## APZ42_032739 Sorbitol dehydrogenase, Daphnia magna [A0A164LU31]

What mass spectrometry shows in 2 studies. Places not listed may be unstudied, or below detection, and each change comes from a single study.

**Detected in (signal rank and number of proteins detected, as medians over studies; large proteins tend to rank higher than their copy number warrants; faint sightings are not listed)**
* gut	no. 910 of 5000 (1 study)
* whole body	no. 1400 of 4400 (1 study)
* whole organism	no. 1100 of 2300 (1 study)